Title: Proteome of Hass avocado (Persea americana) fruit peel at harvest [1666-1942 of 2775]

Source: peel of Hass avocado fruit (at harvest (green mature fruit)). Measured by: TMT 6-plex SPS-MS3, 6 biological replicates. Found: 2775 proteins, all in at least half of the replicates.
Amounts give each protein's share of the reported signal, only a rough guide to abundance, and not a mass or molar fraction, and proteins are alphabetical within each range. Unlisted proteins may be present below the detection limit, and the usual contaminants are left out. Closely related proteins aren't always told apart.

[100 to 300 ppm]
swissprot: Vacuolar protein sorting-associated protein 20 homolog 2 (PaChr10g04131-t1_4131); uncharacterized protein LOC108335155 (PaChr10g04512-t1_4512); swissprot: Acyl-CoA-binding domain-containing protein 4 (PaChr10g04768-t1_4768); swissprot: Probable prefoldin subunit 3 (PaChr10g05015-t1_5015); swissprot: ATPase GET3B (PaChr11g05240-t1_5240); swissprot: Probable serine/threonine-protein kinase BSK3 (PaChr11g05414-t1_5414); swissprot: 50S ribosomal protein L9, chloroplastic (PaChr11g05451-t1_5451); swissprot: Ubiquitin-conjugating enzyme E2 2 (PaChr11g06078-t1_6078); swissprot: Protein LIGHT-DEPENDENT SHORT HYPOCOTYLS 3 (PaChr12g07474-t1_7474); swissprot: Probable LRR receptor-like serine/threonine-protein kinase At1g06840 (PaChr1g00745-t1_745); swissprot: Cysteine protease RD19A (PaChr1g00809-t1_809); swissprot: Ras-related protein RABF1 (PaChr1g01105-t1_1105); swissprot: Protein EARLY RESPONSIVE TO DEHYDRATION 15 (PaChr1g01594-t1_1594); swissprot: Nuclear transcription factor Y subunit C-9 (PaChr1g02238-t1_2238); swissprot: Glucan endo-1,3-beta-glucosidase 8 (PaChr1g02336-t1_2336); swissprot: Probable chalcone--flavonone isomerase 3 (PaChr1g02490-t1_2490).
swissprot: ATPase GET3A (PaChr1g02764-t1_2764); swissprot: U2 small nuclear ribonucleoprotein B'' 2 (PaChr1g03364-t1_3364); swissprot: PTI1-like tyrosine-protein kinase 3 (PaChr2g08215-t1_8215); swissprot: Plant UBX domain-containing protein 1 (PaChr2g08269-t1_8269); swissprot: 5-formyltetrahydrofolate cyclo-ligase, mitochondrial (PaChr2g08331-t1_8331); swissprot: Ubiquitin carboxyl-terminal hydrolase 7 (PaChr2g08848-t1_8848); swissprot: Probable inactive UDP-arabinopyranose mutase 2 (PaChr2g09365-t1_9365); UPF0664 stress-induced protein C29B12.11c (PaChr2g09582-t1_9582); swissprot: Probable inactive nicotinamidase At3g16190 (PaChr2g09763-t1_9763); uncharacterized protein LOC129300599 (PaChr2g09975-t1_9975); uncharacterized protein LOC108486687 (PaChr2g09993-t1_9993); swissprot: Syntaxin-22 (PaChr2g10636-t1_10636); swissprot: Pyrroline-5-carboxylate reductase (PaChr2g10665-t1_10665); swissprot: Probable protein phosphatase 2C 59 (PaChr3g11491-t1_11491); swissprot: S-adenosylmethionine synthase 2 (PaChr3g12396-t1_12396); swissprot: Vacuolar-sorting receptor 3 (PaChr3g13893-t1_13893).
swissprot: NDR1/HIN1-like protein 6 (PaChr4g15026-t1_15026); uncharacterized protein LOC111910750 (PaChr4g15394-t1_15394); swissprot: Uncharacterized oxidoreductase At4g09670 (PaChr4g15543-t1_15543); swissprot: Uncharacterized protein At1g03900 (PaChr5g15649-t1_15649); swissprot: Carbamoyl-phosphate synthase small chain, chloroplastic (PaChr5g15871-t1_15871); swissprot: Isoleucine--tRNA ligase, cytoplasmic (PaChr5g16134-t1_16134); swissprot: Glycine-rich RNA-binding protein 3, mitochondrial (PaChr5g16539-t1_16539); mercator4v5.0: co-factor of RBX1 activity *(DCN1) in CULLIN-based ubiquitylation complexes (PaChr5g16928-t1_16928); swissprot: Proteasome subunit beta type-6 (PaChr5g17049-t1_17049); swissprot: Ornithine carbamoyltransferase, chloroplastic (PaChr5g17302-t1_17302); swissprot: YTH domain-containing protein ECT2 (PaChr5g17613-t1_17613); swissprot: Beta-glucosidase 44 (PaChr5g17764-t1_17764); swissprot: Nuclear pore complex protein NUP62 (PaChr5g18354-t1_18354); swissprot: RNA-binding protein 1 (PaChr6g18919-t1_18919); swissprot: NADH dehydrogenase [ubiquinone] 1 alpha subcomplex subunit 13-B (PaChr6g19405-t1_19405); swissprot: Chlorophyllase-2 (PaChr6g19490-t1_19490).
swissprot: 26S proteasome regulatory subunit RPN13 (PaChr7g20346-t1_20346); swissprot: Protein FLX-like 2 (PaChr7g20785-t1_20785); swissprot: Glutathione S-transferase F9 (PaChr7g21227-t1_21227); mercator4v5.0: component *(UFD1) of ER-associated protein degradation (ERAD) machinery (PaChr7g21660-t1_21660); swissprot: Benzyl alcohol O-benzoyltransferase (PaChr8g21797-t1_21797); swissprot: Peptide methionine sulfoxide reductase (PaChr8g21913-t1_21913); swissprot: RNA-binding KH domain-containing protein PEPPER (PaChr8g21921-t1_21921); swissprot: Elongation factor G-2, chloroplastic (PaChr8g22155-t1_22155); swissprot: Probable methyltransferase PMT8 (PaChr8g22589-t1_22589); swissprot: UBP1-associated protein 2C (PaChr8g22799-t1_22799); swissprot: RNA-binding protein 1 (PaChr8g22927-t1_22927); swissprot: Leucine carboxyl methyltransferase 1 homolog (PaChr8g23084-t1_23084); swissprot: Ras-related protein RABH1b (PaChr8g23135-t1_23135); swissprot: Protein mago nashi homolog 2 (PaChr8g23155-t1_23155); swissprot: Glutamate-1-semialdehyde 2,1-aminomutase, chloroplastic (PaChr8g23419-t1_23419); swissprot: 60S ribosomal protein L7a-2 (PaChr8g23437-t1_23437).
swissprot: Enhancer of mRNA-decapping protein 4 (PaChr9g24293-t1_24293); swissprot: NPL4-like protein 2 (PaChr9g24588-t1_24588); swissprot: Arginine biosynthesis bifunctional protein ArgJ, chloroplastic (PaChr9g24750-t1_24750); swissprot: COP9 signalosome complex subunit 4 (PaChr9g24970-t1_24970); swissprot: Transmembrane 9 superfamily member 2 (PaChr9g25248-t1_25248); swissprot: (S)-coclaurine N-methyltransferase (PaCtg0266g26310-t1_26310); swissprot: Xylulose kinase 2 (PaCtg0292g26450-t1_26450); mercator4v5.0: catalytic component *(SEC11) of SPC endoplasmic signal peptidase complex (PaCtg0309g26607-t1_26607); swissprot: Probable voltage-gated potassium channel subunit beta (PaCtg0375g26920-t1_26920); swissprot: Glucan endo-1,3-beta-glucosidase (PaCtg0527g27861-t1_27861); swissprot: 3-isopropylmalate dehydratase large subunit, chloroplastic (PaCtg0628g28536-t1_28536); swissprot: 2-alkenal reductase (NADP(+)-dependent) (PaCtg0637g28732-t1_28732); uncharacterized protein LOC111917128 (PaCtg1003g31105-t1_31105); swissprot: Rhodanese-like domain-containing protein 11, chloroplastic (PaCtg1225g32387-t1_32387); swissprot: Chloroplastic lipocalin (PaCtg1613g34408-t1_34408); swissprot: Coatomer subunit beta'-1 (PaCtg2226g36744-t1_36744).
uncharacterized protein LOC105803973 (PaCtg2255g36821-t1_36821); swissprot: Patatin-like protein 2 (PaCtg2524g37548-t1_37548); swissprot: Glutamate decarboxylase 1 (PaCtg3159g38987-t1_38987); swissprot: Malate dehydrogenase, glyoxysomal (PaCtg4184g40794-t1_40794); uncharacterized protein LOC7493855 (PaCtg5740g42583-t1_42583).

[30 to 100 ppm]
swissprot: 1,2-dihydroxy-3-keto-5-methylthiopentene dioxygenase 1 (PaChr10g03696-t1_3696); swissprot: V-type proton ATPase subunit E (PaChr10g03758-t1_3758); swissprot: Probable dolichyl-diphosphooligosaccharide--protein glycosyltransferase subunit 3B (PaChr10g03926-t1_3926); swissprot: Coatomer subunit delta-2 (PaChr10g04156-t1_4156); swissprot: Mannose-6-phosphate isomerase 1 (PaChr10g04434-t1_4434); swissprot: ATP-dependent Clp protease proteolytic subunit 3, chloroplastic (PaChr10g04477-t1_4477); mercator4v5.0: E4 polyubiquitination factor *(UAP) (PaChr10g04668-t1_4668); swissprot: Sucrose nonfermenting 4-like protein (PaChr10g04760-t1_4760); swissprot: Cullin-1 (PaChr10g04765-t1_4765); swissprot: Major strawberry allergen Fra a 1.08 (PaChr10g04871-t1_4871).
swissprot: Lon protease homolog, mitochondrial (PaChr10g04941-t1_4941); swissprot: Acetyl-coenzyme A carboxylase carboxyl transferase subunit alpha, chloroplastic (PaChr11g05432-t1_5432); swissprot: Phosphoglucan phosphatase DSP4, amyloplastic (PaChr11g05490-t1_5490); swissprot: ERBB-3 BINDING PROTEIN 1 (PaChr11g05642-t1_5642); swissprot: 4-coumarate--CoA ligase-like 5 (PaChr11g05929-t1_5929); swissprot: Ubiquitin domain-containing protein DSK2b (PaChr11g06612-t1_6612); swissprot: 60S ribosomal protein L34 (PaChr11g06762-t1_6762); uncharacterized protein LOC129892553 (PaChr12g06914-t1_6914); uncharacterized protein LOC108458345 (PaChr12g06929-t1_6929); swissprot: Bifunctional nitrilase/nitrile hydratase NIT4A (PaChr12g06984-t1_6984).
swissprot: 2-alkenal reductase (NADP(+)-dependent) (PaChr12g07399-t1_7399); swissprot: 4-hydroxy-3-methylbut-2-en-1-yl diphosphate synthase (ferredoxin), chloroplastic (PaChr12g07433-t1_7433); swissprot: Glutathione reductase, cytosolic (PaChr12g07523-t1_7523); swissprot: Nucleoside diphosphate kinase 4, chloroplastic (PaChr12g07633-t1_7633); swissprot: Dihydroneopterin aldolase 1 (PaChr12g07908-t1_7908); mercator4v5.0: accessory heme-binding protein *(HBP) (PaChr12g07926-t1_7926); swissprot: Peptide methionine sulfoxide reductase B1, chloroplastic (PaChr12g07989-t1_7989); mercator4v5.0: component *(ACINUS) of RNA quality control Exon Junction complex (PaChr1g00114-t1_114); uncharacterized protein LOC108332343 (PaChr1g00211-t1_211); swissprot: Protein argonaute 1B (PaChr1g00228-t1_228).
uncharacterized protein At5g01610 (PaChr1g00344-t1_344); swissprot: AMP deaminase (PaChr1g00487-t1_487); swissprot: Peptide-N4-(N-acetyl-beta-glucosaminyl)asparagine amidase A (PaChr1g00543-t1_543); uncharacterized protein LOC129877097 (PaChr1g00779-t1_779); swissprot: SH3 domain-containing protein 2 (PaChr1g00833-t1_833); swissprot: Chaperone protein dnaJ A7A, chloroplastic (PaChr1g00979-t1_979); uncharacterized protein LOC105773077 (PaChr1g01030-t1_1030); swissprot: 7-deoxyloganetic acid glucosyltransferase (PaChr1g01051-t1_1051); swissprot: Alpha-L-arabinofuranosidase 1 (PaChr1g01457-t1_1457); swissprot: COP9 signalosome complex subunit 2 (PaChr1g01476-t1_1476).
swissprot: Mitochondrial import receptor subunit TOM20 (PaChr1g01696-t1_1696); uncharacterized protein LOC108467593 (PaChr1g02145-t1_2145); swissprot: Probable NAD(P)H dehydrogenase (quinone) FQR1-like 2 (PaChr1g02337-t1_2337); uncharacterized protein LOC129303022 (PaChr1g02451-t1_2451); uncharacterized protein LOC108481855 (PaChr1g02852-t1_2852); mercator4v5.0: microtubule plus-end-tracking protein *(SPR1) (PaChr1g02969-t1_2969); swissprot: Mitogen-activated protein kinase 4 (PaChr1g02970-t1_2970); swissprot: 15-cis-phytoene desaturase, chloroplastic/chromoplastic (PaChr1g03424-t1_3424); mercator4v5.0: HAP-type phytase *(PHY2) (PaChr1g03425-t1_3425); swissprot: 2-alkenal reductase (NADP(+)-dependent) (PaChr1g03595-t1_3595).
swissprot: Probable carboxylesterase Os04g0669500 (PaChr2g08118-t1_8118); mercator4v5.0: pre-mRNA-processing protein *(LUC7) (PaChr2g08157-t1_8157); swissprot: Very-long-chain 3-oxoacyl-CoA reductase 1 (PaChr2g08309-t1_8309); swissprot: Bifunctional phosphatase IMPL2, chloroplastic (PaChr2g08695-t1_8695); swissprot: TOM1-like protein 9 (PaChr2g08745-t1_8745); swissprot: WD-40 repeat-containing protein MSI4 (PaChr2g08897-t1_8897); swissprot: AT-hook motif nuclear-localized protein 10 (PaChr2g09049-t1_9049); swissprot: Subtilisin-like serine-protease S (PaChr2g09076-t1_9076); swissprot: Protein IQ-DOMAIN 31 (PaChr2g09245-t1_9245); swissprot: Pentatricopeptide repeat-containing protein At5g48910 (PaChr2g09247-t1_9247).
swissprot: Probable acyl-activating enzyme 16, chloroplastic (PaChr2g09394-t1_9394); swissprot: OVARIAN TUMOR DOMAIN-containing deubiquitinating enzyme 1 (PaChr2g09500-t1_9500); uncharacterized protein LOC105791189 (PaChr2g09912-t1_9912); swissprot: UDP-glucose flavonoid 3-O-glucosyltransferase 6 (PaChr2g10342-t1_10342); mercator4v5.0: proteasome assembly chaperone PAC2 (PaChr2g10486-t1_10486); swissprot: Fatty-acid-binding protein 1 (PaChr2g10521-t1_10521); swissprot: Protein-L-isoaspartate O-methyltransferase 1 (PaChr2g10540-t1_10540); swissprot: GDSL esterase/lipase At3g26430 (PaChr2g10671-t1_10671); swissprot: Magnesium-protoporphyrin IX monomethyl ester [oxidative] cyclase, chloroplastic (PaChr2g10963-t1_10963); swissprot: Protein RETICULATA-RELATED 3, chloroplastic (PaChr2g11030-t1_11030).
swissprot: Beta-amyrin 28-monooxygenase (PaChr2g11091-t1_11091); swissprot: Beta-D-xylosidase 4 (PaChr2g11323-t1_11323); swissprot: Xylose isomerase (PaChr3g11563-t1_11563); swissprot: Probable serine/threonine-protein kinase PIX7 (PaChr3g11757-t1_11757); swissprot: Glutathione transferase GST 23 (PaChr3g11834-t1_11834); swissprot: Peptidyl-prolyl cis-trans isomerase CYP22 (PaChr3g11966-t1_11966); uncharacterized protein LOC105781407 isoform X3 (PaChr3g12383-t1_12383); swissprot: RAN GTPase-activating protein 1 (PaChr3g12725-t1_12725); swissprot: D-xylose-proton symporter-like 3, chloroplastic (PaChr3g12733-t1_12733); swissprot: Zinc finger CCCH domain-containing protein 11 (PaChr3g12869-t1_12869).
swissprot: Plant intracellular Ras-group-related LRR protein 7 (PaChr3g13214-t1_13214); swissprot: TOM1-like protein 9 (PaChr3g13341-t1_13341); swissprot: Aminopeptidase P2 (PaChr3g13620-t1_13620); swissprot: Hexokinase-1 (PaChr3g14076-t1_14076); UPF0047 protein C4A8.02c (PaChr3g14179-t1_14179); swissprot: ACT domain-containing protein DS12, chloroplastic (PaChr4g14318-t1_14318); swissprot: Cytochrome c oxidase subunit 6b-1 (PaChr4g14366-t1_14366); uncharacterized protein LOC111892229 (PaChr4g14394-t1_14394); swissprot: Endonuclease 4 (PaChr4g14576-t1_14576); swissprot: Calcium-dependent protein kinase 29 (PaChr4g14657-t1_14657).
swissprot: Leucine--tRNA ligase, cytoplasmic (PaChr4g15094-t1_15094); uncharacterized protein LOC107468825 (PaChr4g15306-t1_15306); swissprot: DNA gyrase subunit A, chloroplastic/mitochondrial (PaChr5g15657-t1_15657); uncharacterized protein LOC129882032 (PaChr5g15681-t1_15681); swissprot: Short-chain dehydrogenase TIC 32, chloroplastic (PaChr5g15839-t1_15839); swissprot: Aspartic proteinase oryzasin-1 (PaChr5g15854-t1_15854); swissprot: Glutathione reductase, cytosolic (PaChr5g15973-t1_15973); swissprot: Dolichyl-diphosphooligosaccharide--protein glycosyltransferase subunit 1B (PaChr5g16021-t1_16021); uncharacterized protein LOC129888978 (PaChr5g16060-t1_16060); swissprot: Calreticulin-3 (PaChr5g16072-t1_16072).
uncharacterized protein LOC105777466 (PaChr5g16087-t1_16087); mercator4v5.0: component *(SRP72) of SRP (signal recognition particle) complex (PaChr5g16182-t1_16182); swissprot: Protein SPIRAL1-like 3 (PaChr5g16527-t1_16527); swissprot: N-terminal acetyltransferase A complex auxiliary subunit NAA15 (PaChr5g16709-t1_16709); swissprot: CDK5RAP3-like protein (PaChr5g16891-t1_16891); swissprot: L-arabinokinase (PaChr5g17047-t1_17047); swissprot: Transmembrane 9 superfamily member 11 (PaChr5g17190-t1_17190); swissprot: Neutral ceramidase (PaChr5g18326-t1_18326); swissprot: Expansin-B15 (PaChr6g18428-t1_18428); mercator4v5.0: palmitoyl-protein thioesterase *(PPT) & EC_3.1 hydrolase acting on ester bond (PaChr6g18439-t1_18439).
swissprot: Ras-related protein RABD2a (PaChr6g18453-t1_18453); swissprot: D-amino-acid transaminase, chloroplastic (PaChr6g18649-t1_18649); swissprot: Ribosome-binding factor PSRP1, chloroplastic (PaChr6g18716-t1_18716); swissprot: Plant UBX domain-containing protein 8 (PaChr6g18953-t1_18953); swissprot: Ubiquitin-conjugating enzyme E2 36 (PaChr6g19119-t1_19119); swissprot: Light-harvesting complex-like protein 3 isotype 1, chloroplastic (PaChr6g19153-t1_19153); swissprot: Ribokinase (PaChr6g19338-t1_19338); swissprot: Alpha-glucosidase (PaChr6g19707-t1_19707); swissprot: Patatin-like protein 2 (PaChr7g20260-t1_20260); swissprot: E3 ubiquitin-protein ligase RING1 (PaChr7g20537-t1_20537).
swissprot: DNA repair RAD52-like protein 1, mitochondrial (PaChr7g20613-t1_20613); swissprot: Ubiquitin-like domain-containing CTD phosphatase (PaChr7g20925-t1_20925); swissprot: Dynamin-2B (PaChr7g21398-t1_21398); uncharacterized protein LOC108457872 (PaChr7g21406-t1_21406); swissprot: Serine carboxypeptidase-like 49 (PaChr7g21591-t1_21591); swissprot: Protein TOC75-3, chloroplastic (PaChr7g21681-t1_21681); swissprot: Protein TOPLESS-RELATED PROTEIN 2 (PaChr8g21848-t1_21848); swissprot: Glutamate dehydrogenase 2 (PaChr8g21922-t1_21922); swissprot: Abscisic acid receptor PYR1 (PaChr8g22010-t1_22010); swissprot: Ubiquitin carboxyl-terminal hydrolase 3 (PaChr8g22030-t1_22030).
swissprot: Ubiquitin-like protein 5 (PaChr8g22599-t1_22599); swissprot: DNA gyrase subunit B, chloroplastic/mitochondrial (PaChr8g22684-t1_22684); swissprot: Vesicle-fusing ATPase (PaChr8g22734-t1_22734); swissprot: Uncharacterized protein At4g28440 (PaChr8g22824-t1_22824); mercator4v5.0: zinc metalloprotease *(OMA1) (PaChr8g22986-t1_22986); swissprot: Probable glucan 1,3-alpha-glucosidase (PaChr8g23207-t1_23207); swissprot: Transcription factor VIP1 (PaChr8g23248-t1_23248); swissprot: SNF1-related protein kinase catalytic subunit alpha KIN10 (PaChr8g23290-t1_23290); RGG repeats nuclear RNA binding protein A (PaChr8g23688-t1_23688); swissprot: Isopentenyl-diphosphate Delta-isomerase II (PaChr8g23752-t1_23752).
swissprot: Calcineurin B-like protein 3 (PaChr9g24284-t1_24284); swissprot: Aspartyl protease family protein At5g10770 (PaChr9g24368-t1_24368); swissprot: NAD(P)H-quinone oxidoreductase subunit S, chloroplastic (PaChr9g24378-t1_24378); mercator4v5.0: assembly chaperone (MZM1L) of cytochrome c reductase complex (PaChr9g24530-t1_24530); swissprot: Translocase of chloroplast 159, chloroplastic (PaChr9g24562-t1_24562); swissprot: Stem-specific protein TSJT1 (PaChr9g24633-t1_24633); swissprot: Serine--tRNA ligase (PaChr9g24644-t1_24644); swissprot: UDP-glucuronic acid decarboxylase 5 (PaChr9g24736-t1_24736); swissprot: Tetraspanin-3 (PaChr9g24807-t1_24807); swissprot: Ferredoxin-dependent glutamate synthase, chloroplastic (PaChr9g25044-t1_25044).
uncharacterized protein LOC129317649 (PaChr9g25150-t1_25150); uncharacterized protein LOC129887814 (PaChr9g25273-t1_25273); swissprot: Coproporphyrinogen-III oxidase 1, chloroplastic (PaCtg0119g25590-t1_25590); swissprot: Sm-like protein LSM3B (PaCtg0124g25630-t1_25630); swissprot: Serine carboxypeptidase-like 42 (PaCtg0326g26696-t1_26696); swissprot: Frataxin, mitochondrial (PaCtg0538g27993-t1_27993); swissprot: Allene oxide cyclase, chloroplastic (PaCtg0575g28207-t1_28207); mercator4v5.0: photosynthetic acclimation APE acclimation factor (PaCtg0575g28215-t1_28215); swissprot: Cell division protein FtsZ homolog 2-2, chloroplastic (PaCtg0629g28556-t1_28556); uncharacterized protein LOC105777371 (PaCtg0659g28893-t1_28893).
swissprot: Chorismate synthase, chloroplastic (PaCtg0744g29545-t1_29545); swissprot: Magnesium-chelatase subunit ChlI, chloroplastic (PaCtg0786g29878-t1_29878); swissprot: 60S ribosomal protein L18-2 (PaCtg0806g29972-t1_29972); swissprot: Protein TPR3 (PaCtg0809g29987-t1_29987); swissprot: Probable caffeoyl-CoA O-methyltransferase At4g26220 (PaCtg0822g30044-t1_30044); swissprot: Nucleobase-ascorbate transporter 6 (PaCtg0826g30078-t1_30078); mercator4v5.0: ribosome biogenesis factor *(CRASS) (PaCtg0826g30081-t1_30081); swissprot: Plastidic glucose transporter 4 (PaCtg0888g30428-t1_30428); swissprot: 187-kDa microtubule-associated protein AIR9 (PaCtg0902g30484-t1_30484); swissprot: Putative disease resistance protein At1g50180 (PaCtg0908g30561-t1_30561).
mercator4v5.0: ribitol kinase (PaCtg0944g30739-t1_30739); swissprot: 40S ribosomal protein S11 (PaCtg1027g31269-t1_31269); swissprot: Salutaridine reductase (PaCtg1417g33476-t1_33476); swissprot: 60S ribosomal protein L26-2 (PaCtg1455g33686-t1_33686); swissprot: DEAD-box ATP-dependent RNA helicase 30 (PaCtg1677g34711-t1_34711); swissprot: NEDD8-activating enzyme E1 catalytic subunit (PaCtg1733g34940-t1_34940); swissprot: ABC transporter G family member 39 (PaCtg1811g35242-t1_35242); swissprot: Glucose-6-phosphate/phosphate translocator 2, chloroplastic (PaCtg1847g35372-t1_35372); swissprot: Putative UDP-rhamnose:rhamnosyltransferase 1 (PaCtg1958g35771-t1_35771); swissprot: Esterase (PaCtg1960g35781-t1_35781).
swissprot: Clavaminate synthase-like protein At3g21360 (PaCtg2099g36331-t1_36331); swissprot: (PaCtg2181g36598-t1_36598); swissprot: Probable 3-hydroxyisobutyrate dehydrogenase-like 1, mitochondrial (PaCtg2404g37246-t1_37246); swissprot: Patatin-like protein 2 (PaCtg2524g37549-t1_37549); swissprot: Transcription termination factor MTERF15, mitochondrial (PaCtg2637g37788-t1_37788); swissprot: Serine racemase (PaCtg2780g38157-t1_38157); swissprot: ADP-ribosylation factor-like protein 8a (PaCtg2888g38408-t1_38408); swissprot: Probable aspartyl aminopeptidase (PaCtg3507g39714-t1_39714); swissprot: RAN GTPase-activating protein 1 (PaCtg3729g40111-t1_40111); swissprot: Protein yippee-like (PaCtg4226g40864-t1_40864).
swissprot: Glycerophosphodiester phosphodiesterase GDPD1, chloroplastic (PaCtg4914g41779-t1_41779); uncharacterized protein LOC105787096 (PaCtg6303g42900-t1_42900).